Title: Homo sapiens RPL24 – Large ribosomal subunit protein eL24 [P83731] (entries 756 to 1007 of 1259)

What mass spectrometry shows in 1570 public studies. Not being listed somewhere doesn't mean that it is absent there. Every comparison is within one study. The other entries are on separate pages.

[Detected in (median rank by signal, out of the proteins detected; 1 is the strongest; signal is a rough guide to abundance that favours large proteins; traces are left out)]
  UPMM3 cells  no. 1100 of 3200 (1 study)
  SNU-423 cells  no. 1500 of 6600 (1 study)
  endometrial organoids  no. 610 of 1100 (1 study)
  lymphoblastoid cells  no. 1100 of 3600 (2 studies, 730 to 1500)
  EBC-1 cells  no. 1300 of 5000 (2 studies, 730 to 1900)
  skeletal muscle  no. 880 of 2200 (15 studies, middle half 830 to 1100)
  brainstem  no. 1200 of 4000 (1 study)
  hepatocyte spheroids  no. 1100 of 3200 (3 studies, 780 to 1400)
  cortical organoids  no. 1300 of 4900 (4 studies, 340 to 3300)
  monocyte-derived dendritic cells  no. 890 of 2100 (1 study)
  placenta  no. 770 of 1600 (3 studies, 700 to 1000)
  olfactory bulb  no. 1100 of 3300 (1 study)
  parietal cortex  no. 1200 of 3700 (1 study)
  kidney tubulointerstitium  no. 1600 of 6800 (1 study)
  PANC-1 and stellate cell co-culture  no. 920 of 2200 (1 study)
  upper respiratory tract swabs (Homo sapiens with Severe acute respiratory syndrome coronavirus 2)  no. 680 of 1200 (1 study)
  2-cell embryo  no. 1500 of 6100 (1 study)
  cerebellar white matter  no. 600 of 890 (1 study)
  striatum  no. 580 of 840 (1 study)
  peripheral blood leukocytes  no. 1300 of 4100 (1 study)
  white matter  no. 1200 of 3600 (3 studies, 860 to 2900)
  peripheral blood mononuclear cells  no. 1600 of 5900 (5 studies, 850 to 3200)
  urothelial cells (Homo sapiens with BK polyomavirus)  no. 1800 of 7500 (1 study)
  interventricular septum  no. 1500 of 5400 (1 study)
  pancreatic cancer cell lines  no. 1200 of 3500 (1 study)
  embryo  no. 720 of 1200 (1 study)
  kidney tubules  no. 1500 of 5000 (1 study)
  macrophages  no. 1300 of 3600 (2 studies, 570 to 2000)
  myocardium  no. 1100 of 2800 (1 study)
  retinal pigment epithelium  no. 1800 of 7100 (1 study)
  hippocampus  no. 1400 of 4100 (4 studies, 1000 to 2300)
  sonicate fluid  no. 1100 of 2700 (1 study)
  brain  no. 1400 of 4700 (5 studies, 480 to 2000)
  SCC13 cells  no. 1400 of 4400 (1 study)
  UPMM2 cells  no. 1200 of 3000 (1 study)
  gingival crevicular fluid (Homo sapiens with microbial community)  no. 1100 of 2500 (1 study)
  alveoli  no. 800 of 1400 (1 study)
  anus  no. 1100 of 2600 (1 study)
  sperm  no. 1200 of 3300 (8 studies, middle half 780 to 1800)
  frontal cortex  no. 1400 of 4100 (3 studies, 1400 to 2400)
  skull  no. 1400 of 4200 (2 studies, 680 to 2100)
  mitral valve  no. 1200 of 3000 (1 study)
  skin-derived mast cells  no. 1400 of 4100 (1 study)
  cervical squamous cell carcinoma cells  no. 1800 of 6300 (1 study)
  meningioma  no. 1000 of 2100 (1 study)
  muscle-tendon tissue  no. 1200 of 3000 (1 study)
  cerebral cortex  no. 1500 of 4600 (6 studies, 410 to 1900)
  MCF7-TR cells  no. 1300 of 3100 (1 study)
  Hs68 cells  no. 790 of 1200 (1 study)
  neural stem cell spheroids  no. 1200 of 2600 (1 study)
  temporal artery  no. 1500 of 4200 (1 study)
  Patu-T cells  no. 1200 of 2800 (1 study)
  visceral adipose tissue  no. 1200 of 2400 (2 studies, 920 to 1400)
  pancreatic stroma  no. 1100 of 2000 (1 study)
  substantia nigra  no. 1700 of 5000 (2 studies, 1600 to 1700)
  gastric tumor tissue  no. 940 of 1500 (1 study)
  ocular surface  no. 980 of 1600 (1 study)
  occipital cortex  no. 1500 of 3800 (1 study)
  entorhinal cortex  no. 1700 of 4800 (1 study)
  aortic valve  no. 1500 of 3800 (1 study)
  intervertebral disc  no. 930 of 1400 (1 study)
  skin mast cells  no. 1400 of 2900 (1 study)
  meninges  no. 1300 of 2800 (2 studies)
  blood neutrophils  no. 1600 of 4000 (6 studies, 940 to 2200)
  circulating osteoprogenitor cells  no. 1400 of 2900 (1 study)
  iris  no. 1300 of 2800 (1 study)
  SCaBER cells  no. 1900 of 5400 (1 study)
  dermis  no. 1300 of 2500 (2 studies)
  left atrial appendage  no. 1200 of 2200 (1 study)
  urine  no. 1300 of 2300 (1 study)
  internal thoracic artery endothelial cells  no. 1500 of 3000 (1 study)
  infrarenal aorta  no. 1300 of 2300 (1 study)
  SGBS preadipocytes  no. 1400 of 2600 (1 study)
  gastric tumor stroma  no. 1100 of 1500 (1 study)
  right atrium  no. 2000 of 5200 (2 studies, 1600 to 2400)
  motor cortex  no. 1600 of 3000 (1 study)
  HCA2 fibroblasts  no. 1300 of 2000 (1 study)
  oocytes  no. 1300 of 1900 (1 study)
  medulla oblongata  no. 1600 of 2900 (1 study)
  tumor interstitial fluid  no. 1400 of 2200 (1 study)
  neutrophils  no. 1700 of 3200 (3 studies, 1400 to 1900)
  cerebellum  no. 1800 of 3700 (4 studies, 1400 to 2100)
  urothelial tumoroids  no. 1900 of 3800 (1 study)
  dorsolateral prefrontal cortex  no. 1600 of 2800 (1 study)
  QH cells  no. 1800 of 3500 (1 study)
  femoral artery  no. 1900 of 3600 (1 study)
  left ventricle myocardium  no. 1700 of 2800 (1 study)
  soleus muscle  no. 2100 of 4700 (2 studies, 1200 to 3100)
  WI-38 cells  no. 1600 of 2500 (1 study)
  urothelial tumor cells  no. 1900 of 3700 (1 study)
  colon submucosa/wall  no. 1800 of 3000 (1 study)
  VM-Cub-1 cells  no. 1600 of 2400 (1 study)
  acute myeloid leukemia cells  no. 2200 of 4300 (1 study)
  451Lu cells  no. 2100 of 4000 (1 study)
  colon mucosa  no. 2100 of 3700 (4 studies, 1000 to 2700)
  hepatocyte-like cells  no. 2000 of 3300 (1 study)
  left atrium  no. 2600 of 5300 (1 study)
  adipose tissue mast cells  no. 2000 of 3000 (1 study)
  right atrial appendage  no. 2400 of 3900 (1 study)
  HFF cells infected with parasites (Toxoplasma gondii with Homo sapiens)  no. 2500 of 4000 (1 study)
  temporal lobe  no. 2600 of 3800 (1 study)
  occipital artery  no. 2800 of 4200 (1 study)

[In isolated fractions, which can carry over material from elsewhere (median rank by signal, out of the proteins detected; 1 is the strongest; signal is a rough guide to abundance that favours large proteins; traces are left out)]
  HEK293F cells, sucrose cushion pellet  no. 19 of 2000 (1 study)
  HEK293 cells, polysome fractions 9-10  no. 29 of 2900 (1 study)
  HEK293 cells, polysome fractions 11-20  no. 28 of 2300 (1 study)
  engineered vascular tissue, ECM-enriched extract (guanidine)  no. 69 of 7800 (1 study)
  rhabdomyosarcoma cells, membranes  no. 57 of 4500 (1 study)
  BLaER1 cells, chromatin  no. 79 of 4800 (1 study)
  ARH-77 cells, cell surface  no. 63 of 2500 (1 study)
  H1299 cells, nuclear inclusions  no. 81 of 3300 (1 study)
  RT4 cells, amyloid fraction  no. 52 of 1300 (1 study)
  virions (Zaire ebolavirus with Homo sapiens)  no. 86 of 3300 (1 study)
  mammary epithelial cells, ribosomes  no. 46 of 880 (1 study)
  HEK293T cells, REEP5-positive ER membrane vesicles  no. 100 of 3700 (1 study)
  myoblasts, membranes  no. 92 of 3000 (1 study)
  HEK293F cells, microsomes  no. 100 of 3500 (1 study)
  EBV B lymphoblastoid cells, cell surface  no. 89 of 2700 (1 study)
  L363 cells, cell surface  no. 95 of 3000 (1 study)
  RS4;11 cells, cell surface  no. 92 of 2600 (1 study)
  BEAS-2B cells, cytoplasm  no. 110 of 3800 (1 study)
  fibroblasts, organelles (Homo sapiens with Murine respirovirus)  no. 150 of 6700 (1 study)
  fibroblasts, organelles  no. 160 of 6700 (1 study)
  MRC-5 cells, membranes  no. 100 of 2800 (1 study)
  HEK293F cells, cytoplasm  no. 150 of 5700 (1 study)
  glioblastoma cells, mitochondria-associated membranes  no. 180 of 7500 (1 study)
  Huh7 cells, polysomes (Homo sapiens with Zika virus)  no. 65 of 960 (1 study)
  HEK293F cells, cytosol  no. 110 of 2900 (1 study)
  AC16 cells, extracellular vesicles  no. 98 of 2000 (1 study)
  kidney organoids, extracellular matrix  no. 140 of 3500 (1 study)
  RPE1 cells, DNA-protein cross-links  no. 110 of 2200 (1 study)
  16HBE14o- cells, microvesicles  no. 140 of 3800 (1 study)
  fetal cortex cerebroids, soluble ECM fraction  no. 120 of 2800 (1 study)
  umbilical vein endothelial cells, mitochondria (Homo sapiens with Acinetobacter baumannii)  no. 120 of 2600 (1 study)
  myeloma plasma cells, cell surface  no. 110 of 2000 (1 study)
  coronary artery endothelial cells, nucleus  no. 81 of 1200 (1 study)
  Huh7 cells, polysomes (Homo sapiens with Poliovirus)  no. 75 of 990 (1 study)
  Huh7 cells, polysomes  no. 75 of 990 (1 study)
  U2OS cells, microtubule-enriched residue  no. 130 of 2800 (1 study)
  SEM cells, cell surface  no. 120 of 2400 (1 study)
  IMR-90 cells, insoluble fraction  no. 220 of 7300 (1 study)
  HEK293 cells, exported nanoparticle-condensate complexes  no. 130 of 2500 (1 study)
  fibroblasts, ribosomes  no. 52 of 400 (1 study)
  HEK293 cells, Sarkosyl-soluble fraction  no. 150 of 3300 (1 study)
  Huh7 cells, cytoplasm  no. 200 of 5700 (1 study)
  MOLM-14 cells, extracellular vesicles  no. 140 of 2800 (1 study)
  NLF cells, plasma membrane  no. 170 of 4300 (1 study)
  BV-173 cells, cell surface  no. 140 of 2500 (1 study)
  iPSC-derived cardiac fibroblast matrix, decellularized extracellular matrix  no. 210 of 5700 (1 study)
  Expi293F cells, ribosomes  no. 55 of 410 (1 study)
  lung fibroblasts, extracellular matrix  no. 80 of 850 (1 study)
  HT-1197 cells, amyloid fraction  no. 110 of 1500 (1 study)
  Huh7 cells, polysomes (Homo sapiens with Dengue virus)  no. 83 of 880 (1 study)
  U-87 MG cells, histones  no. 51 of 320 (1 study)
  16HBE14o- cells, microvesicles (Homo sapiens with Mycobacteroides abscessus)  no. 200 of 4500 (1 study)
  REH cells, cell surface  no. 140 of 2300 (1 study)
  engineered vascular tissue, soluble extract  no. 260 of 8100 (1 study)
  TOM-1 cells, cell surface  no. 140 of 2300 (1 study)
  podocytes, integrin adhesion complexes  no. 53 of 320 (1 study)
  NGP cells, plasma membrane  no. 220 of 5500 (1 study)
  UM-UC-3 cells, extracellular matrix  no. 79 of 650 (1 study)
  HEK293T cells, microsomes  no. 250 of 6400 (1 study)
  BEL-1 cells, cell surface  no. 160 of 2300 (1 study)
  lung, insoluble fraction  no. 120 of 1400 (1 study)
  SW480 cells, culture medium  no. 230 of 5100 (1 study)
  SH-SY5Y cells, plasma membrane  no. 220 of 4600 (1 study)
  C-33 A cells, cytoplasm  no. 160 of 2300 (1 study)
  trophectoderm stem cells, nanovesicles  no. 150 of 2100 (1 study)
  metastatic melanoma tissue, extracellular vesicles  no. 260 of 6000 (1 study)
  IMR-5 cells, plasma membrane  no. 230 of 4500 (1 study)
  NCCIT cells, membranes  no. 200 of 3400 (1 study)
  A549 cells, nucleus  no. 140 of 1500 (1 study)
  activated naive B cells, cytoplasm  no. 85 of 560 (1 study)
  SUP-B15 cells, cell surface  no. 180 of 2300 (1 study)
  HEK293 cells, extracellular vesicles  no. 100 of 770 (1 study)
  OE21 cells, culture medium  no. 130 of 1200 (1 study)
  HEK293 cells, nucleoplasm  no. 230 of 3700 (2 studies, 200 to 270)
  BEAS-2B cells, nucleus  no. 230 of 3600 (1 study)
  K562 cells, mitochondria insoluble fraction  no. 200 of 2700 (1 study)
  MDA-MB-231 cells, nucleus  no. 270 of 4600 (1 study)
  RPMI 8226 cells, cell surface  no. 220 of 2900 (2 studies, 200 to 230)
  vascular smooth muscle cells, extracellular vesicles  no. 250 of 3900 (1 study)
  T-47D cells, extracellular vesicles  no. 110 of 690 (1 study)
  colorectal cancer cell lines, culture medium  no. 260 of 4100 (1 study)
  K562 cells, mitochondria soluble fraction  no. 190 of 2200 (1 study)
  MIA PaCa-2 cells, membranes  no. 200 of 2300 (1 study)
  T128 cells, cell surface  no. 220 of 2800 (1 study)
  HPDE6-C7 cells, cell-derived extracellular matrix  no. 100 of 570 (1 study)
  HEK293T cells, gel filtration complex fractions  no. 170 of 1500 (1 study)
  endothelial cells, extracellular vesicles  no. 140 of 1100 (1 study)
  HEK293T cells, extracellular vesicles  no. 210 of 2300 (4 studies, 140 to 440)
  HCT116 cells, cytoplasm  no. 250 of 3200 (1 study)
  HEK293F cells, nucleus  no. 320 of 5100 (1 study)
  activated naive B cells, membranes  no. 77 of 290 (1 study)
  J82 cells, extracellular matrix  no. 95 of 430 (1 study)
  prostate cancer cells, culture medium  no. 280 of 3600 (2 studies, 90 to 460)
  Kelly cells, plasma membrane  no. 280 of 3400 (1 study)
  SK-N-BE(2)-C cells, plasma membrane  no. 340 of 4900 (1 study)
  foreskin fibroblasts, cytoplasm  no. 370 of 5900 (1 study)
  neuroblastoma tumoroids, culture medium  no. 170 of 1200 (1 study)
  SiHa cells, cytoplasm  no. 240 of 2200 (1 study)
  activated naive B cells, organelles  no. 110 of 470 (1 study)
  pancreatic cancer cell lines, culture medium  no. 330 of 4100 (1 study)
  liver, microsomes  no. 320 of 3800 (1 study)
  angular gyrus, Sarkosyl-soluble fraction  no. 330 of 4000 (1 study)
  SH-SY5Y cells, extracellular neuromelanin-like granules  no. 220 of 1900 (1 study)
  HEK293T cells, polyG inclusions  no. 120 of 520 (1 study)
  KU812 cells, RNA-binding proteome  no. 190 of 1400 (1 study)
  K562 cells, extracellular vesicles  no. 180 of 1200 (1 study)
  HEK293 cells, cytosol  no. 310 of 3500 (1 study)
  induced pluripotent stem cells, mitochondria-enriched membranes  no. 300 of 3300 (1 study)
  NCI-H358 tumoroids, extracellular matrix extract  no. 270 of 2500 (1 study)
  MM.1S cells, cell surface  no. 290 of 2900 (1 study)
  HaCaT cells, culture medium  no. 190 of 1300 (1 study)
  PANC-1 cells, cell surface  no. 200 of 1400 (1 study)
  MDA-MB-231 cells, cytosol  no. 350 of 4200 (1 study)
  A549 cells, early endosomes (Homo sapiens with Influenza A virus)  no. 470 of 7400 (1 study)
  MCF7 cells, extracellular vesicles  no. 230 of 1800 (2 studies, 140 to 320)
  appendix, lysosome-enriched fraction  no. 260 of 2100 (1 study)
  AMO-1 cells, cell surface  no. 290 of 2600 (3 studies, 120 to 330)
  NB-EBC1 cells, plasma membrane  no. 400 of 5000 (1 study)
  KE-37 cells, centrosomes  no. 310 of 3000 (1 study)
  THP-1 macrophages, lipid droplets  no. 240 of 1600 (1 study)
  cingulate gyrus, sarkosyl-insoluble fraction  no. 200 of 1100 (1 study)
  IMR-90 cells, soluble fraction  no. 520 of 7100 (1 study)
  RL95-2 cells, extracellular vesicles  no. 240 of 1400 (1 study)
  KOPN-8 cells, cell surface  no. 300 of 2100 (1 study)
  lung cancer cell lines, culture medium  no. 420 of 4100 (1 study)
  T24 cells, extracellular matrix  no. 190 of 880 (1 study)
  HEK293T cells, FUS droplets  no. 320 of 2400 (1 study)
  C91/PL cells, virions (Homo sapiens with Human T-lymphotropic virus 1)  no. 300 of 2100 (1 study)
  iPSC-derived astrocytes, extracellular vesicles (Homo sapiens with JC polyomavirus)  no. 400 of 3600 (1 study)
  U2OS cells, nucleus  no. 320 of 2300 (2 studies, 210 to 430)
  U2OS cells, SDS-insoluble fraction  no. 220 of 1000 (1 study)
  MIA PaCa-2 cells, cell surface  no. 250 of 1300 (1 study)
  cancer-associated fibroblasts, culture medium  no. 440 of 4100 (1 study)
  naive pluripotent stem cells, chromatin  no. 530 of 5600 (1 study)
  HepaRG cells, culture medium  no. 180 of 640 (1 study)
  HAP1 cells, mitochondria  no. 370 of 2700 (1 study)
  glomerulus, extracellular matrix-enriched fraction  no. 240 of 1100 (1 study)
  HEK293 cells, mitochondria  no. 410 of 3100 (6 studies, 180 to 640)
  HIPEC cells, extracellular vesicles (Homo sapiens with Human betaherpesvirus 5)  no. 350 of 2300 (1 study)
  SK-N-AS cells, plasma membrane  no. 500 of 4400 (1 study)
  brain microvascular endothelial cells, extracellular vesicles  no. 300 of 1500 (1 study)
  HCT116 cells, mitochondria  no. 400 of 2700 (1 study)
  circulating angiogenic cells, culture medium  no. 260 of 1100 (1 study)
  umbilical vein endothelial cells, mitochondria  no. 420 of 2900 (1 study)
  NBL-S cells, plasma membrane  no. 550 of 4800 (1 study)
  A549 cells, late endosomes (Homo sapiens with Influenza A virus)  no. 670 of 7200 (1 study)
  liver, low-speed pellet  no. 480 of 3600 (1 study)
  kidney tubulointerstitium, extracellular matrix-enriched fraction  no. 310 of 1500 (1 study)
  RPE1 cells, chromatin  no. 540 of 4600 (1 study)
  KG-1a cells, SMA-resistant membranes  no. 410 of 2700 (1 study)